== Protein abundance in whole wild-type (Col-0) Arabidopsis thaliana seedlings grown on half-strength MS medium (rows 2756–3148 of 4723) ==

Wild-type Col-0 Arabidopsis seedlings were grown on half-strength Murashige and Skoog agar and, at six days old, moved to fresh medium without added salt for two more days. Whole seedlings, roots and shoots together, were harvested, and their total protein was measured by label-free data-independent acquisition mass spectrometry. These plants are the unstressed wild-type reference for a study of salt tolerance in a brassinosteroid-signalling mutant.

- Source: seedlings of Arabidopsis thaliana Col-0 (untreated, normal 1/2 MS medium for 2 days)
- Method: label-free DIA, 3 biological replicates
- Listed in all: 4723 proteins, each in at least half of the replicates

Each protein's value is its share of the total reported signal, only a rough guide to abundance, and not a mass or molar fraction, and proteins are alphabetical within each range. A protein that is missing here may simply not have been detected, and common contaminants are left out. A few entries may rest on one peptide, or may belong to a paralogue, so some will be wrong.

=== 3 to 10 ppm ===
- 4CL2 (4-coumarate--CoA ligase 2)
- AAA1 (Katanin p60 ATPase-containing subunit A1)
- AAE13 (Malonate--CoA ligase)
- AATP1 (ADP,ATP carrier protein 1, chloroplastic)
- ABC1 (Protein ABC transporter 1, mitochondrial)
- ABCB19 (ABC transporter B family member 19)
- ACCT1 (Acetyl-CoA acetyltransferase 1)
- ACH2 (Acyl-CoA hydrolase 2)
- AHA3 (ATPase 3, plasma membrane-type)
- AHK3 (Histidine kinase 3)
- AIG2LD (AIG2-like protein D)
- AK1 (Aspartokinase 1, chloroplastic)
- AK2 (Aspartokinase 2, chloroplastic)
- AKR4C11 (Aldo-keto reductase family 4 member C11)
- AKR4C9 (NADPH-dependent aldo-keto reductase, chloroplastic)
- ALDH2B7 (Aldehyde dehydrogenase family 2 member B7, mitochondrial)
- ALPHAC-AD (AP-2 complex subunit alpha-2)
- ALY1 (THO complex subunit 4A)
- ANN6 (Annexin D6)
- AOC1 (Allene oxide cyclase 1, chloroplastic)
- AP1M2 (AP-1 complex subunit mu-2)
- APA3 (Aspartic proteinase A3)
- APC1 (Calcium-dependent mitochondrial ATP-magnesium/phosphate carrier protein 1)
- APL3 (Glucose-1-phosphate adenylyltransferase large subunit 3, chloroplastic)
- ARC6 (Protein ACCUMULATION AND REPLICATION OF CHLOROPLASTS 6, chloroplastic)
- ARP7 (Actin-related protein 7)
- ARP9 (Actin-related protein 9)
- At1g01630 (Putative polyphosphoinositide binding protein)
- At1g05150 (Uncharacterized TPR repeat-containing protein At1g05150)
- At1g05720 (Selenoprotein F)
- AT1G06460.1
- At1g06510 (Uncharacterized protein)
- At1g09040 (Arginine-glutamic acid dipeptide repeat protein)
- At1g10310 (NADPH-dependent pterin aldehyde reductase)
- At1g15730 (At1g15730/F7H2_7)
- At1g16270 (Putative Ser/Thr protein kinase)
- At1g19110 (Inter-alpha-trypsin inhibitor heavy chain-like protein)
- At1g19130 (RmlC-like jelly roll fold protein)
- At1g22440 (Alcohol dehydrogenase-like 2)
- At1g23205 ((thale cress) hypothetical protein)
- At1g24050 (At1g24050/T23E23_11)
- At1g26160 (5'-deoxynucleotidase)
- At1g30070 (Calcyclin-binding protein)
- At1g30470 (SIT4 phosphatase-associated family protein)
- At1g30730 (Berberine bridge enzyme-like 11)
- At1g33030 (O-methyltransferase family protein)
- At1g33490 (E3 ubiquitin-protein ligase)
- At1g35340 (ATP-dependent protease La (LON) domain protein)
- At1g48610 (Putative DNA-binding protein At1g48610)
- At1g50920 (Nucleolar GTP-binding protein 1)
- At1g51730 (Ubiquitin-conjugating enzyme family protein)
- At1g51840 (Malectin-like domain-containing protein)
- At1g56130 (Probable LRR receptor-like serine/threonine-protein kinase At1g56130)
- At1g63610 (Uncharacterized protein)
- At1g64880 (S5 DRBM domain-containing protein)
- At1g66130 (NAD(P)-binding Rossmann-fold superfamily protein)
- At1g66520 (Methionyl-tRNA formyltransferase, mitochondrial)
- At1g76010 (Uncharacterized protein At1g76010)
- At1g76050 (RNA pseudouridine synthase 2, chloroplastic)
- At1g78040 (Pollen Ole e 1 allergen and extensin family protein)
- AT1G78880.1
- At1g79720 ((thale cress) hypothetical protein)
- At1g80030 (AT1G80030 protein)
- At2g01220 (Uncharacterized protein At2g01220)
- At2g02050 (NADH dehydrogenase [ubiquinone] 1 beta subcomplex subunit 7)
- At2g15220 (Plant basic secretory protein (BSP) family protein)
- At2g18360 (Alpha/beta-Hydrolases superfamily protein)
- At2g19790 (AP-4 complex subunit sigma)
- At2g20050/At2g20040 (Protein phosphatase 2C and cyclic nucleotide-binding/kinase domain-containing protein)
- At2g24580 (Probable sarcosine oxidase)
- At2g26230 (Uricase)
- At2g28450 (Zinc finger CCCH domain-containing protein 24)
- At2g28490 (Vicilin-like seed storage protein At2g28490)
- At2g29300 (Tropinone reductase homolog At2g29300)
- At2g30660 (Probable 3-hydroxyisobutyryl-CoA hydrolase 3)
- At2g30930 (Expressed protein)
- AT2G32180.1
- At2g32450 (Uncharacterized TPR repeat-containing protein At2g32450)
- At2g32640 (Uncharacterized protein At2g32640)
- At2g33630 (3-beta hydroxysteroid dehydrogenase/isomerase domain-containing protein)
- At2g34970 (Translation initiation factor eIF2B subunit epsilon)
- At2g35820 (Uncharacterized protein At2g35820)
- At2g43610 (Endochitinase At2g43610)
- At2g43630 (Nucleusenvelope protein)
- AT2G47960.1
- At3g01660 (At3g01660)
- At3g01790 (At1g01640)
- At3g02880 (Probable inactive receptor kinase At3g02880)
- At3g04480 (Diphthine--ammonia ligase)
- AT3G05090.1
- At3g05600 (soluble epoxide hydrolase)
- At3g08780 (AT3g08780/F17O14_25)
- At3g10840 (Alpha/beta-Hydrolases superfamily protein)
- At3g12760 (Defective in cullin neddylation protein)
- At3g15180 (ARM repeat superfamily protein)
- At3g17940 (Aldose 1-epimerase)
- At3g18940 (Uncharacterized protein At3g18940)
- At3g20230 (Ribosomal L18p/L5e family protein)
- At3g20680 ((thale cress) hypothetical protein)
- At3g22850 ((thale cress) hypothetical protein)
- AT3G24160.1
- At3g24190 (AT3g24190/MUJ8_17)
- At3g25680 (SLH domain protein)
- At3g27050 (AT3g27050/MOJ10_14)
- At3g29075 (Glycine-rich protein)
- At3g43540 (Initiation factor 4F subunit (DUF1350))
- At3g44620 (acid phosphatase)
- At3g47590 (Alpha/beta-Hydrolases superfamily protein)
- At3g51050 (FG-GAP repeat-containing protein)
- At3g51140 (DnaJ (DUF3353))
- At3g52155 (Uncharacterized protein At3g52155, chloroplastic)
- At3g52300 (ATP synthase subunit d, mitochondrial)
- At3g52610 (GATA zinc finger protein)
- At3g53560 (Uncharacterized protein)
- At3g53650 (Histone H2B.8)
- AT3G54200.1
- At3g54440 (beta-galactosidase)
- At3g54760 (Dentin sialophosphoprotein-like protein)
- AT3G57220.1
- At3g61080 (Protein-ribulosamine 3-kinase, chloroplastic)
- At3g62010 (Metal ion-binding protein)
- At4g02340 (soluble epoxide hydrolase)
- At4g03200 (Uncharacterized protein At4g03200)
- At4g05400 (At4g05400)
- At4g10730 (Uncharacterized protein AT4g10730)
- AT4G16060.1
- At4g17270 (Putative MO25-like protein At4g17270)
- At4g18970 (GDSL esterase/lipase At4g18970)
- AT4G23820.1
- At4g26220 (Probable caffeoyl-CoA O-methyltransferase At4g26220)
- At4g28780 (GDSL esterase/lipase At4g28780)
- At4g28940 (Phosphorylase superfamily protein)
- At4g30620 (Nucleoid-associated protein At4g30620, chloroplastic)
- At4g33110 (S-adenosyl-L-methionine-dependent methyltransferases superfamily protein)
- At4g34730 (Probable ribosome-binding factor A, chloroplastic)
- At4g35785 (RNA-binding (RRM/RBD/RNP motifs) family protein)
- At4g38150 (Pentatricopeptide repeat-containing protein At4g38150)
- At5g02890 (HXXXD-type acyl-transferase family protein)
- At5g04550 ((thale cress) hypothetical protein)
- At5g05200 (Uncharacterized aarF domain-containing protein kinase At5g05200, chloroplastic)
- AT5G05520.1
- At5g06830 (CDK5RAP3 protein homolog)
- At5g07830 (Heparanase-like protein 1)
- At5g09450 (Pentatricopeptide repeat-containing protein At5g09450, mitochondrial)
- At5g12110 (Elongation factor 1-beta 1)
- At5g15270 (RNA-binding KH domain-containing protein)
- At5g15880 (At5g15880)
- AT5G17270.1
- At5g18420 (CCR4-NOT transcription complex subunit 11)
- At5g18430 (GDSL esterase/lipase At5g18430)
- At5g19240 (Uncharacterized GPI-anchored protein At5g19240)
- At5g19485 (Translation initiation factor eIF2B subunit gamma)
- At5g19680 (Protein phosphatase 1 regulatory inhibitor subunit PPP1R7 homolog)
- At5g27410 (Branched-chain-amino-acid aminotransferase-like protein 2)
- At5g35170 (Adenylate kinase 5, chloroplastic)
- AT5G37360.1
- AT5G42150.1
- At5g44400 (Berberine bridge enzyme-like 26)
- AT5G47420.1
- At5g48020 (2-oxoglutarate (2OG) and Fe(II)-dependent oxygenase superfamily protein)
- At5g49980 (Transport inhibitor response 1-like protein)
- At5g53620 (DUF7725 domain-containing protein)
- AT5G54870.1
- At5g56590 (Glucan endo-1,3-beta-glucosidase 13)
- At5g57120 (Srp40 C-terminal domain-containing protein)
- At5g57700 (Sialidase domain-containing protein)
- AT5G57960.1
- At5g58100 (Transmembrane protein)
- At5g58770 (Dehydrodolichyl diphosphate synthase 2)
- At5g59140 (Elongin-C)
- At5g60590 (Threonylcarbamoyl-AMP synthase)
- At5g61220 ((thale cress) hypothetical protein)
- At5g61820 (Stress up-regulated Nod 19 protein)
- At5g64030 (Probable methyltransferase PMT26)
- At5g65860 (Protein arginine N-methyltransferase 2)
- AT5G66200.1
- AT5G66860.1
- At5g67150 (HXXXD-type acyl-transferase family protein)
- At5g67290 (Uncharacterized protein At5g67290)
- ATJ3 (Chaperone protein dnaJ 3)
- AVPL2 (Pyrophosphate-energized membrane proton pump 3)
- BAM2 (Beta-amylase 2, chloroplastic)
- BCE2 (Lipoamide acyltransferase component of branched-chain alpha-keto acid dehydrogenase complex, mitochondrial)
- BDX (Protein BIIDXI)
- BETAB-AD (Beta-adaptin-like protein B)
- BGAL1 (Beta-galactosidase 1)
- BIA1 (BAHD acyltransferase BIA1)
- BSL1 (Serine/threonine-protein phosphatase BSL1)
- CALS10 (Callose synthase 10)
- CBP20 (Nuclear cap-binding protein subunit 2)
- CBSX1 (CBS domain-containing protein CBSX1, chloroplastic)
- CCB4 (Protein COFACTOR ASSEMBLY OF COMPLEX C SUBUNIT B CCB4, chloroplastic)
- CCS (Copper chaperone for superoxide dismutase, chloroplastic/cytosolic)
- CHMP1A (ESCRT-related protein CHMP1A)
- CIA1 (Protein CIA1)
- CIP7 (COP1-interacting protein 7)
- CKA4 (Casein kinase II subunit alpha-4, chloroplastic)
- CKL1 (Casein kinase 1-like protein 1)
- CLPD (Chaperone protein ClpD, chloroplastic)
- CML42 (Calcium-binding protein CML42)
- COG6 (Conserved oligomeric Golgi complex subunit 6)
- COG7 (Conserved oligomeric Golgi complex subunit 7)
- COQ5 (2-methoxy-6-polyprenyl-1,4-benzoquinol methylase, mitochondrial)
- CPSF73-I (Cleavage and polyadenylation specificity factor subunit 3-I)
- CRRSP55 (Cysteine-rich repeat secretory protein 55)
- CRTISO (Prolycopene isomerase, chloroplastic)
- CRY1 (Cryptochrome-1)
- CSLA2 (Glucomannan 4-beta-mannosyltransferase 2)
- CSLD5 (Cellulose synthase-like protein D5)
- CSN5A (COP9 signalosome complex subunit 5a)
- CWINV1 (Beta-fructofuranosidase, insoluble isoenzyme CWINV1)
- CXE12 (Probable carboxylesterase 12)
- CYP23 (Peptidyl-prolyl cis-trans isomerase CYP23)
- CYP79F1 (Dihomomethionine N-hydroxylase)
- CYP98A3 (Cytochrome P450 98A3)
- D2HGDH (D-2-hydroxyglutarate dehydrogenase, mitochondrial)
- DGS1 (Protein DGS1, mitochondrial)
- DIR6 (Dirigent protein 6)
- DJ1B (Protein DJ-1 homolog B)
- DTX44 (Protein DETOXIFICATION 44, chloroplastic)
- EARLI1 (Lipid transfer protein EARLI 1)
- ECA4 (Calcium-transporting ATPase 4, endoplasmic reticulum-type)
- EPSIN2 (Clathrin interactor EPSIN 2)
- ERDJ3B (DnaJ protein ERDJ3B)
- ETFQO (Electron transfer flavoprotein-ubiquinone oxidoreductase, mitochondrial)
- EX1 (Protein EXECUTER 1, chloroplastic)
- EXPB3 (Expansin-B3)
- FAB1D (Putative 1-phosphatidylinositol-3-phosphate 5-kinase FAB1D)
- FAD7 (sn-2 acyl-lipid omega-3 desaturase (ferredoxin), chloroplastic)
- FATA2 (Oleoyl-acyl carrier protein thioesterase 2, chloroplastic)
- FKBP17-1 (Peptidyl-prolyl cis-trans isomerase FKBP17-1, chloroplastic)
- FKGP (Bifunctional fucokinase/GDP-fucose pyrophosphorylase)
- FLR1 (Leucine-rich repeat protein FLOR 1)
- FMOGS-OX3 (Flavin-containing monooxygenase FMO GS-OX3)
- FTRA1 (Ferredoxin-thioredoxin reductase subunit A1, chloroplastic)
- FTSH10 (ATP-dependent zinc metalloprotease FTSH 10, mitochondrial)
- FTSHI4 (Probable inactive ATP-dependent zinc metalloprotease FTSHI 4, chloroplastic)
- G6PD6 (Glucose-6-phosphate 1-dehydrogenase 6, cytoplasmic)
- GBSS1 (Granule-bound starch synthase 1, chloroplastic/amyloplastic)
- GC6 (Golgin candidate 6)
- GCS1 (Mannosyl-oligosaccharide glucosidase GCS1)
- GDPD5 (Glycerophosphodiester phosphodiesterase GDPD5)
- GEBPL (GLABROUS1 enhancer-binding protein-like)
- GEK1 (D-aminoacyl-tRNA deacylase)
- GET3D (ATPase GET3D, chloroplastic)
- GPAT8 (Probable glycerol-3-phosphate acyltransferase 8)
- GPX5 (Probable glutathione peroxidase 5)
- GSTU7 (Glutathione S-transferase U7)
- HAT (Zinc finger BED domain-containing protein DAYSLEEPER)
- HDA19 (Histone deacetylase 19)
- HDT1 (Histone deacetylase HDT1)
- HEN2 (DExH-box ATP-dependent RNA helicase DExH10)
- HIPL1 (HIPL1 protein)
- HIPP39 (Heavy metal-associated isoprenylated plant protein 39)
- HIR2 (Hypersensitive-induced response protein 2)
- HISN7 (Bifunctional phosphatase IMPL2, chloroplastic)
- HMGCL (Hydroxymethylglutaryl-CoA lyase, mitochondrial)
- HMGS (Hydroxymethylglutaryl-CoA synthase)
- HOP2 (Hsp70-Hsp90 organizing protein 2)
- HOZ (Non-canonical heme oxygenase HOZ, chloroplastic)
- HSP90-2 (Heat shock protein 90-2)
- ICP55 (Intermediate cleaving peptidase 55, mitochondrial)
- ILL1 (IAA-amino acid hydrolase ILR1-like 1)
- IPUT1 (Inositol phosphorylceramide glucuronosyltransferase 1)
- IQD31 (Protein IQ-DOMAIN 31)
- ISU1 (Iron-sulfur cluster assembly protein 1)
- IYO (Transcriptional elongation regulator MINIYO)
- JAL4 (Jacalin-related lectin 4)
- KIN2 (Stress-induced protein KIN2)
- KTI12 (Protein KTI12 homolog)
- LACS7 (Long chain acyl-CoA synthetase 7, peroxisomal)
- LAP3 (Leucine aminopeptidase 3, chloroplastic)
- LARP1A (La-related protein 1A)
- LCAT1 (Lecithin-cholesterol acyltransferase-like 1)
- LIL3.2 (Light-harvesting complex-like protein 3 isotype 2, chloroplastic)
- LON2 (Lon protease homolog 2, peroxisomal)
- LRR-RLK (Probable leucine-rich repeat receptor-like serine/threonine-protein kinase At3g14840)
- LRX5 (Leucine-rich repeat extensin-like protein 5)
- LSH6 (Protein LIGHT-DEPENDENT SHORT HYPOCOTYLS 6)
- LST8-1 (Target of rapamycin complex subunit LST8-1)
- MAP1A (Methionine aminopeptidase 1A)
- MBD11 (Methyl-CpG-binding domain-containing protein 11)
- MEE23 (Monolignol oxidoreductase AtBBE-like 15)
- MENB (1,4-dihydroxy-2-naphthoyl-CoA synthase, peroxisomal)
- MIRO2 (Mitochondrial Rho GTPase 2)
- MNS3 (Mannosyl-oligosaccharide 1,2-alpha-mannosidase MNS3)
- MOS4 (Pre-mRNA-splicing factor SPF27 homolog)
- MSSP1 (Monosaccharide-sensing protein 1)
- MTERF4 (Transcription termination factor MTERF4, chloroplastic)
- MTK (Methylthioribose kinase)
- NANA (Aspartic proteinase NANA, chloroplast)
- NDB2 (External alternative NAD(P)H-ubiquinone oxidoreductase B2, mitochondrial)
- NOL (Chlorophyll(ide) b reductase NOL, chloroplastic)
- NPF2.10 (Protein NRT1/ PTR FAMILY 2.10)
- NPSN13 (Novel plant SNARE 13)
- NQR (NADPH:quinone oxidoreductase)
- NRT3.1 (High-affinity nitrate transporter 3.1)
- NUDT15 (Nudix hydrolase 15, mitochondrial)
- NUDT19 (Nudix hydrolase 19, chloroplastic)
- ORP3C (Oxysterol-binding protein-related protein 3C)
- PAP11 (Probable plastid-lipid-associated protein 11, chloroplastic)
- PBE2 (Proteasome subunit beta type-5-B)
- PCO3 (Plant cysteine oxidase 3)
- PDAT1 (Phospholipid:diacylglycerol acyltransferase 1)
- PDF1A (Peptide deformylase 1A, chloroplastic/mitochondrial)
- PDK ([Pyruvate dehydrogenase (acetyl-transferring)] kinase, mitochondrial)
- PDS5C (Sister chromatid cohesion protein PDS5 homolog C)
- PDS5E (Sister chromatid cohesion protein PDS5 homolog E)
- PDX12 (Pyridoxal 5'-phosphate synthase-like subunit PDX1.2)
- PER16 (Peroxidase 16)
- PER37 (Peroxidase 37)
- PER44 (Peroxidase 44)
- PER49 (Peroxidase 49)
- PFD4 (Prefoldin subunit 4)
- PFD5 (Prefoldin subunit 5)
- PFD6 (Prefoldin subunit 6)
- PLP2 (Patatin-like protein 2)
- PLP3B (Thioredoxin domain-containing protein PLP3B)
- PLR1 (Pyridoxal reductase, chloroplastic)
- PMEI3 (Pectinesterase inhibitor 3)
- PMK (Phosphomevalonate kinase, peroxisomal)
- PP2A3 (Serine/threonine-protein phosphatase PP2A-3 catalytic subunit)
- PPA2 (Soluble inorganic pyrophosphatase 2)
- PRFB1 (Peptide chain release factor PrfB1, chloroplastic)
- PRMT12 (Probable protein arginine N-methyltransferase 1.2)
- PRMT14 (Probable histone-arginine methyltransferase 1.4)
- PRP31 (U4/U6 small nuclear ribonucleoprotein Prp31 homolog)
- PRP40A (Pre-mRNA-processing protein 40A)
- PRS1 (Ribose-phosphate pyrophosphokinase 1, chloroplastic)
- PRXIID (Peroxiredoxin-2D)
- PTAC7 (Protein PLASTID TRANSCRIPTIONALLY ACTIVE 7)
- PTI13 (PTI1-like tyrosine-protein kinase 3)
- PVA21 (Vesicle-associated protein 2-1)
- QPT (Nicotinate-nucleotide pyrophosphorylase [carboxylating], chloroplastic)
- RANGAP1 (RAN GTPase-activating protein 1)
- REP (Rab escort protein 1)
- RGGC (RGG repeats nuclear RNA binding protein C)
- RGP2 (UDP-arabinopyranose mutase 2)
- RGTA1 (Geranylgeranyl transferase type-2 subunit alpha 1)
- RH20 (DEAD-box ATP-dependent RNA helicase 20)
- RH21 (DEAD-box ATP-dependent RNA helicase 21)
- RH50 (DEAD-box ATP-dependent RNA helicase 50)
- RH8 (DEAD-box ATP-dependent RNA helicase 8)
- RHON1 (Rho-N domain-containing protein 1, chloroplastic)
- RLM3 (Disease resistance protein RLM3)
- RLT3 (Homeobox-DDT domain protein RLT3)
- RNP1 (Heterogeneous nuclear ribonucleoprotein 1)
- RPI4 (Probable ribose-5-phosphate isomerase 4, chloroplastic)
- RPL34C (Large ribosomal subunit protein eL34x)
- RPL7A (Large ribosomal subunit protein uL30z)
- RPN3B (26S proteasome non-ATPase regulatory subunit 3 homolog B)
- RPS20 (Small ribosomal subunit protein bS20c)
- S-ACP-DES6 (Stearoyl-[acyl-carrier-protein] 9-desaturase 6, chloroplastic)
- SAC4 (Phosphoinositide phosphatase SAC4)
- SAD2 (Importin beta-like SAD2)
- SBT4.12 (Subtilisin-like protease SBT4.12)
- SCP2 (Sterol carrier protein 2)
- SEOB (Protein SIEVE ELEMENT OCCLUSION B)
- SGPP (Haloacid dehalogenase-like hydrolase domain-containing protein Sgpp)
- SPS4 (Sucrose-phosphate synthase 4)
- SPT6 (Transcription elongation factor SPT6 homolog)
- STT3B (Dolichyl-diphosphooligosaccharide--protein glycosyltransferase subunit STT3B)
- SWEET11 (Bidirectional sugar transporter SWEET11)
- SYP51 (Syntaxin-51)
- TFCB (Tubulin-folding cofactor B)
- THA2 (Probable low-specificity L-threonine aldolase 2)
- THE1 (Receptor-like protein kinase THESEUS 1)
- TIC100 (Protein TIC 100)
- TIM17-2 (Mitochondrial import inner membrane translocase subunit TIM17-2)
- TOC132 (Translocase of chloroplast 132, chloroplastic)
- TOL3 (TOM1-like protein 3)
- TON2 (Probable serine/threonine-protein phosphatase 2A regulatory subunit B'' subunit TON2)
- TOPP1 (Serine/threonine-protein phosphatase PP1 isozyme 1)
- TPK1 (Thiamine pyrophosphokinase 1)
- TPR3 (Topless-related protein 3)
- TUBG1 (Tubulin gamma-1 chain)
- U2AF35A (Splicing factor U2af small subunit A)
- U2AF65B (Splicing factor U2af large subunit B)
- UAH (Ureidoglycolate hydrolase)
- UBA2A (UBP1-associated protein 2A)
- UBC13 (Ubiquitin-conjugating enzyme E2 13)
- UPL2 (E3 ubiquitin-protein ligase UPL2)
- VAMP727 (Vesicle-associated membrane protein 727)
- VHA-F (V-type proton ATPase subunit F)
- VIK (Serine/threonine-protein kinase VIK)
- VPS35A (Vacuolar protein sorting-associated protein 35A)
- VPS54 (Vacuolar protein sorting-associated protein 54, chloroplastic)
- VTE6 (Protein VTE6, chloroplastic)
- WIN2 (Probable protein phosphatase 2C 59)
- WNK4 (Probable serine/threonine-protein kinase WNK4)
- XDH1 (Xanthine dehydrogenase 1)
- XTH17 (Probable xyloglucan endotransglucosylase/hydrolase protein 17)
- ycf2-A (Protein Ycf2)